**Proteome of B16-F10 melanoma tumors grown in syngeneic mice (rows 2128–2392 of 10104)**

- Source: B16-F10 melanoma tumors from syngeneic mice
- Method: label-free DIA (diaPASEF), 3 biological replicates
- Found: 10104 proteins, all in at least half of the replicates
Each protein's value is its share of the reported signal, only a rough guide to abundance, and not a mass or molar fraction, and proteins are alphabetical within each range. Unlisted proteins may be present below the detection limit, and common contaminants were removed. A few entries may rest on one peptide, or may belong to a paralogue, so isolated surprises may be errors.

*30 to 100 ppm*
gene name,accession,description
Acot9,Q9R0X4,"Acyl-coenzyme A thioesterase 9, mitochondrial"
Adgre5,Q9Z0M6,Adhesion G protein-coupled receptor E5
Aga,Q64191,N(4)-(beta-N-acetylglucosaminyl)-L-asparaginase
Ago2,Q8CJG0,Protein argonaute-2
Agpat4,Q8K4X7,1-acyl-sn-glycerol-3-phosphate acyltransferase delta
Ahctf1,Q8CJF7,Protein ELYS
Ahcyl2,Q68FL4,Putative adenosylhomocysteinase 3
Aimp2,Q8R010,Aminoacyl tRNA synthase complex-interacting multifunctional protein 2
Aldh1l1,Q8R0Y6,Cytosolic 10-formyltetrahydrofolate dehydrogenase
Alg12,Q8VDB2,"Dol-P-Man:Man(7)GlcNAc(2)-PP-Dol alpha-1,6-mannosyltransferase"
Anp32e,P97822,Acidic leucine-rich nuclear phosphoprotein 32 family member E
Ap1m1,P35585,AP-1 complex subunit mu-1
Appl2,Q8K3G9,DCC-interacting protein 13-beta
Aprt,P08030,Adenine phosphoribosyltransferase
Aqr,Q8CFQ3,RNA helicase aquarius
Arfip1,G5E8V9,Arfaptin-1
Arhgef25,Q9CWR0,Rho guanine nucleotide exchange factor 25
Arsb,P50429,Arylsulfatase B
Atl2,Q6PA06,Atlastin-2
Atp11a,P98197,Phospholipid-transporting ATPase IH
Atrx,Q61687,Transcriptional regulator ATRX
Baz1b,Q9Z277,Tyrosine-protein kinase BAZ1B
Bcap29,Q61334,B-cell receptor-associated protein 29
Blmh,Q8R016,Bleomycin hydrolase
Bphl,Q8R164,Serine hydrolase BPHL
Bpnt1,Q9Z0S1,"3'(2'),5'-bisphosphate nucleotidase 1"
Brf2,Q3UAW9,Transcription factor IIIB 50 kDa subunit
Brix1,Q9DCA5,Ribosome biogenesis protein BRX1 homolog
Bst2,Q8R2Q8,Bone marrow stromal antigen 2
Ca3,P16015,Carbonic anhydrase 3
Cars1,Q9ER72,"Cysteine--tRNA ligase, cytoplasmic"
Cav1,P49817,Caveolin-1
Cbr4,Q91VT4,3-oxoacyl-[acyl-carrier-protein] reductase
Ccdc127,Q3TC33,Coiled-coil domain-containing protein 127
Ccdc167,Q9D162,Coiled-coil domain-containing protein 167
Cdk4,P30285,Cyclin-dependent kinase 4
Cfh,P06909,Complement factor H
Cfl2,P45591,Cofilin-2
Chid1,Q922Q9,Chitinase domain-containing protein 1
Chmp5,Q9D7S9,Charged multivesicular body protein 5
Chtop,Q9CY57,Chromatin target of PRMT1 protein
Clybl,Q8R4N0,"Citramalyl-CoA lyase, mitochondrial"
Cmas,Q99KK2,N-acylneuraminate cytidylyltransferase
Cnnm3,Q32NY4,Metal transporter CNNM3
Coro7,Q9D2V7,Coronin-7
Cpsf2,O35218,Cleavage and polyadenylation specificity factor subunit 2
Crat,P47934,Carnitine O-acetyltransferase
Crnkl1,P63154,Crooked neck-like protein 1
Ctbp2,P56546,C-terminal-binding protein 2
Ctsc,P97821,Dipeptidyl peptidase 1
Cul1,Q9WTX6,Cullin-1
Cul2,Q9D4H8,Cullin-2
Cuta,Q9CQ89,Protein CutA
Cyb5r1,Q9DB73,NADH-cytochrome b5 reductase 1
Cybc1,Q3TYS2,Cytochrome b-245 chaperone 1
Dars2,Q8BIP0,"Aspartate--tRNA ligase, mitochondrial"
Dbnl,Q62418,Drebrin-like protein
Ddrgk1,Q80WW9,DDRGK domain-containing protein 1
Ddx56,Q9D0R4,Probable ATP-dependent RNA helicase DDX56
Dhcr24,Q8VCH6,Delta(24)-sterol reductase
Dis3,Q9CSH3,Exosome complex exonuclease RRP44
Dnajb12,Q9QYI4,DnaJ homolog subfamily B member 12
Dnmt3a,O88508,DNA (cytosine-5)-methyltransferase 3A
Eef1e1,Q9D1M4,Eukaryotic translation elongation factor 1 epsilon-1
Eif5,P59325,Eukaryotic translation initiation factor 5
Eml2,Q7TNG5,Echinoderm microtubule-associated protein-like 2
Eps8l1,Q8R5F8,Epidermal growth factor receptor kinase substrate 8-like protein 1
Erbb2,P70424,Receptor tyrosine-protein kinase erbB-2
Erlin1,Q91X78,Erlin-1
Esyt2,Q3TZZ7,Extended synaptotagmin-2
Exosc6,Q8BTW3,Exosome complex component MTR3
Extl2,Q9ES89,Exostosin-like 2
Fads1,Q920L1,Acyl-CoA (8-3)-desaturase
Fads2,Q9Z0R9,Acyl-CoA 6-desaturase
Faf1,P54731,FAS-associated factor 1
Fau,P62862,Ubiquitin-like FUBI-ribosomal protein eS30 fusion protein
Fbln1,Q08879,Fibulin-1
Fermt2,Q8CIB5,Fermitin family homolog 2
Fip1l1,Q9D824,Pre-mRNA 3'-end-processing factor FIP1
Fitm2,P59266,Acyl-coenzyme A diphosphatase FITM2
Fkbp8,O35465,Peptidyl-prolyl cis-trans isomerase FKBP8
Fmnl2,A2APV2,Formin-like protein 2
Fmr1,P35922,Fragile X messenger ribonucleoprotein 1
Fzr1,Q9R1K5,Fizzy-related protein homolog
Gaa,P70699,Lysosomal alpha-glucosidase
Gcat,O88986,"2-amino-3-ketobutyrate coenzyme A ligase, mitochondrial"
Gemin5,Q8BX17,Gem-associated protein 5
Glul,P15105,Glutamine synthetase
Glyr1,Q922P9,Cytokine-like nuclear factor N-PAC
Gng7,Q61016,Guanine nucleotide-binding protein G(I)/G(S)/G(O) subunit gamma-7
Golga2,Q921M4,Golgin subfamily A member 2
Golm1,Q91XA2,Golgi membrane protein 1
Grin3b,Q91ZU9,"Glutamate receptor ionotropic, NMDA 3B"
Grsf1,Q8C5Q4,G-rich sequence factor 1
Grwd1,Q810D6,Glutamate-rich WD repeat-containing protein 1
Gsk3b,Q9WV60,Glycogen synthase kinase-3 beta
Gsta4,P24472,Glutathione S-transferase A4
Gstz1,Q9WVL0,Maleylacetoacetate isomerase
Gys1,Q9Z1E4,"Glycogen [starch] synthase, muscle"
H2az1/H2az2,P0C0S6,Histone H2A.Z
H6pd,Q8CFX1,GDH/6PGL endoplasmic bifunctional protein
Hat1,Q8BY71,Histone acetyltransferase type B catalytic subunit
Hdgf,P51859,Hepatoma-derived growth factor
Hgs,Q99LI8,Hepatocyte growth factor-regulated tyrosine kinase substrate
Hmgcl,P38060,"Hydroxymethylglutaryl-CoA lyase, mitochondrial"
Hnrnpll,Q921F4,Heterogeneous nuclear ribonucleoprotein L-like
Hsd17b7,O88736,3-keto-steroid reductase/17-beta-hydroxysteroid dehydrogenase 7
Hsdl2,Q2TPA8,Hydroxysteroid dehydrogenase-like protein 2
Hspbp1,Q99P31,Hsp70-binding protein 1
Ighg1,P01868,Ig gamma-1 chain C region secreted form
Igkv12-41,P01635,Immunoglobulin kappa chain variable 12-41
Ikbip,Q9DBZ1,Inhibitor of nuclear factor kappa-B kinase-interacting protein
Ilvbl,Q8BU33,2-hydroxyacyl-CoA lyase 2
Inava,Q7TN12,Innate immunity activator protein
Ipo9,Q91YE6,Importin-9
Isoc2a,P85094,Isochorismatase domain-containing protein 2A
Itfg1,Q99KW9,T-cell immunomodulatory protein
Itga6,Q61739,Integrin alpha-6
Itgb2,P11835,Integrin beta-2
Itih2,Q61703,Inter-alpha-trypsin inhibitor heavy chain H2
Kif2a,P28740,Kinesin-like protein KIF2A
Kpna1,Q60960,Importin subunit alpha-5
Kyat3,Q71RI9,Kynurenine--oxoglutarate transaminase 3
Larp7,Q05CL8,La-related protein 7
Lrrfip1,Q3UZ39,Leucine-rich repeat flightless-interacting protein 1
Luc7l,Q9CYI4,Putative RNA-binding protein Luc7-like 1
Lyar,Q08288,Cell growth-regulating nucleolar protein
Lypla1,P97823,Acyl-protein thioesterase 1
Macf1,Q9QXZ0,"Microtubule-actin cross-linking factor 1, isoforms 1/2/3/4"
Map1s,Q8C052,Microtubule-associated protein 1S
Map3k5,O35099,Mitogen-activated protein kinase kinase kinase 5
Map4k4,P97820,Mitogen-activated protein kinase kinase kinase kinase 4
Mccc2,Q3ULD5,"Methylcrotonoyl-CoA carboxylase beta chain, mitochondrial"
Mecr,Q9DCS3,"Enoyl-[acyl-carrier-protein] reductase, mitochondrial"
Mesd,Q9ERE7,LRP chaperone MESD
Mfap1a/Mfap1b,C0HKD8,Microfibrillar-associated protein 1A
Mfn1,Q811U4,Mitofusin-1
Mia2,Q91ZV0,Melanoma inhibitory activity protein 2
Mob1a,Q921Y0,MOB kinase activator 1A
Mocs3,A2BDX3,Adenylyltransferase and sulfurtransferase MOCS3
Mov10,P23249,Putative helicase MOV-10
Mri1,Q9CQT1,Methylthioribose-1-phosphate isomerase
Mrpl11,Q9CQF0,Large ribosomal subunit protein uL11m
Mrpl44,Q9CY73,Large ribosomal subunit protein mL44
Mrps11,Q9DCA2,Small ribosomal subunit protein uS11m
Mrps17,Q9CQE3,Small ribosomal subunit protein uS17m
Mrps21,P58059,Small ribosomal subunit protein bS21m
Mrps24,Q9CQV5,Small ribosomal subunit protein uS3m
Mrps28,Q9CY16,Small ribosomal subunit protein bS1m
Naa10,Q9QY36,N-alpha-acetyltransferase 10
Nars2,Q8BGV0,Asparaginyl-tRNA synthetase
Nasp,Q99MD9,Nuclear autoantigenic sperm protein
Nat10,Q8K224,RNA cytidine acetyltransferase
Ndrg3,Q9QYF9,Protein NDRG3
Ndufaf4,Q9D1H6,NADH dehydrogenase [ubiquinone] 1 alpha subcomplex assembly factor 4
Nenf,Q9CQ45,Neudesin
Neu1,O35657,Sialidase-1
Nfs1,Q9Z1J3,Cysteine desulfurase
Nherf1,P70441,Na(+)/H(+) exchange regulatory cofactor NHE-RF1
Nif3l1,Q9EQ80,NIF3-like protein 1
Nln,Q91YP2,"Neurolysin, mitochondrial"
Nop14,Q8R3N1,Nucleolar protein 14
Npepps,Q11011,Puromycin-sensitive aminopeptidase
Nup188,Q6ZQH8,Nucleoporin NUP188
Ormdl2,Q9CQZ0,ORM1-like protein 2
Paip1,Q8VE62,Polyadenylate-binding protein-interacting protein 1
Parl,Q5XJY4,"Presenilin-associated rhomboid-like protein, mitochondrial"
Pdia5,Q921X9,Protein disulfide-isomerase A5
Pdlim5,Q8CI51,PDZ and LIM domain protein 5
Pfdn1,Q9CWM4,Prefoldin subunit 1
Pfkm,P47857,"ATP-dependent 6-phosphofructokinase, muscle type"
Pi4k2a,Q2TBE6,Phosphatidylinositol 4-kinase type 2-alpha
Pitpnb,P53811,Phosphatidylinositol transfer protein beta isoform
Plaa,P27612,Phospholipase A-2-activating protein
Plrg1,Q922V4,Pleiotropic regulator 1
Plxna4,Q80UG2,Plexin-A4
Pnp,P23492,Purine nucleoside phosphorylase
Polr1c,P52432,DNA-directed RNA polymerases I and III subunit RPAC1
Ppa2,Q91VM9,"Inorganic pyrophosphatase 2, mitochondrial"
Ppfibp2,O35711,Liprin-beta-2
Ppp2ca,P63330,Serine/threonine-protein phosphatase 2A catalytic subunit alpha isoform
Ppt1,O88531,Palmitoyl-protein thioesterase 1
Prp4k,Q61136,Serine/threonine-protein kinase PRP4 homolog
Psenen,Q9CQR7,Gamma-secretase subunit PEN-2
Psma2,P49722,Proteasome subunit alpha type-2
Psmd9,Q9CR00,26S proteasome non-ATPase regulatory subunit 9
Ptges2,Q8BWM0,Prostaglandin E synthase 2
Pwp2,Q8BU03,Periodic tryptophan protein 2 homolog
Pygm,Q9WUB3,"Glycogen phosphorylase, muscle form"
Qsox2,Q3TMX7,Sulfhydryl oxidase 2
Rab12,P35283,Ras-related protein Rab-12
Rab34,Q64008,Ras-related protein Rab-34
Rab3d,P35276,Ras-related protein Rab-3D
Rad21,Q61550,Double-strand-break repair protein rad21 homolog
Ranbp3,Q9CT10,Ran-binding protein 3
Rbm5,Q91YE7,RNA-binding protein 5
Rbx1,P62878,E3 ubiquitin-protein ligase RBX1
Rcc1,Q8VE37,Regulator of chromosome condensation
Reep4,Q8K072,Receptor expression-enhancing protein 4
Retreg2,Q6NS82,Reticulophagy regulator 2
Rhoq,Q8R527,Rho-related GTP-binding protein RhoQ
Rmdn3,Q3UJU9,Regulator of microtubule dynamics protein 3
Rprd1b,Q9CSU0,Regulation of nuclear pre-mRNA domain-containing protein 1B
Rrp12,Q6P5B0,RRP12-like protein
Rrp1b,Q91YK2,Ribosomal RNA processing protein 1 homolog B
RTRAF,Q9CQE8,"RNA transcription, translation and transport factor protein"
Sae1,Q9R1T2,SUMO-activating enzyme subunit 1
Scaf8,Q6DID3,SR-related and CTD-associated factor 8
Scrn1,Q9CZC8,Secernin-1
Sec23ip,Q6NZC7,SEC23-interacting protein
Septin2,P42208,Septin-2
Serhl,Q9EPB5,Serine hydrolase-like protein
Sh3bgrl,Q9JJU8,Adapter Sh3bgrl
Slc25a22,Q9D6M3,Mitochondrial glutamate carrier 1
Slc30a9,Q5IRJ6,"Proton-coupled zinc antiporter SLC30A9, mitochondrial"
Slc39a10,Q6P5F6,Zinc transporter ZIP10
Slc6a6,O35316,Sodium- and chloride-dependent taurine transporter
Smarcb1,Q9Z0H3,SWI/SNF-related matrix-associated actin-dependent regulator of chromatin subfamily B member 1
Smc4,Q8CG47,Structural maintenance of chromosomes protein 4
Smim8,Q9CQQ0,Small integral membrane protein 8
Smpd2,O70572,Sphingomyelin phosphodiesterase 2
Sntb2,Q61235,Beta-2-syntrophin
Snx2,Q9CWK8,Sorting nexin-2
Soat1,Q61263,Sterol O-acyltransferase 1
Sorbs3,Q9R1Z8,Vinexin
Src,P05480,Proto-oncogene tyrosine-protein kinase Src
Srpk1,O70551,SRSF protein kinase 1
St3gal4,Q91Y74,"CMP-N-acetylneuraminate-beta-galactosamide-alpha-2,3-sialyltransferase 4"
Strn,O55106,Striatin
Stxbp3,Q60770,Syntaxin-binding protein 3
Supt5h,O55201,Transcription elongation factor SPT5
Sympk,Q80X82,Symplekin
Synj2bp,Q9D6K5,Synaptojanin-2-binding protein
Syvn1,Q9DBY1,E3 ubiquitin-protein ligase synoviolin
Tbca,P48428,Tubulin-specific chaperone A
Tbcd,Q8BYA0,Tubulin-specific chaperone D
Thoc5,Q8BKT7,THO complex subunit 5 homolog
Timmdc1,Q8BUY5,"Complex I assembly factor TIMMDC1, mitochondrial"
Tjp1,P39447,Tight junction protein 1
Tm7sf3,Q9CRG1,Transmembrane 7 superfamily member 3
Tmem123,Q91Z22,Porimin
Tmem161a,Q8VCA6,Transmembrane protein 161A
Tmem168,Q91VX9,Transmembrane protein 168
Tmem254,P0DN89,Transmembrane protein 254
Tmem30a,Q8VEK0,Cell cycle control protein 50A
Tmem70,Q921N7,"Transmembrane protein 70, mitochondrial"
Tmem9b,Q9JJR8,Transmembrane protein 9B
Tmf1,B9EKI3,TATA element modulatory factor
Tpd52,Q62393,Tumor protein D52
Tram2,Q924Z5,Translocating chain-associated membrane protein 2
Tsfm,Q9CZR8,"Elongation factor Ts, mitochondrial"
Ube2g2,P60605,Ubiquitin-conjugating enzyme E2 G2
Utp15,Q8C7V3,U3 small nucleolar RNA-associated protein 15 homolog
Utp20,Q5XG71,Small subunit processome component 20 homolog
Vac14,Q80WQ2,Protein VAC14 homolog
Vps25,Q9CQ80,Vacuolar protein-sorting-associated protein 25
Vwa5a,Q99KC8,von Willebrand factor A domain-containing protein 5A
Wbp2,P97765,WW domain-binding protein 2
Wdr46,Q9Z0H1,WD repeat-containing protein 46
Wwp1,Q8BZZ3,NEDD4-like E3 ubiquitin-protein ligase WWP1
Xpo5,Q924C1,Exportin-5
Yars1,Q91WQ3,"Tyrosine--tRNA ligase, cytoplasmic"
Zc3hav1,Q3UPF5,Zinc finger CCCH-type antiviral protein 1
Zcchc9,Q8R1J3,Zinc finger CCHC domain-containing protein 9
Zfr,O88532,Zinc finger RNA-binding protein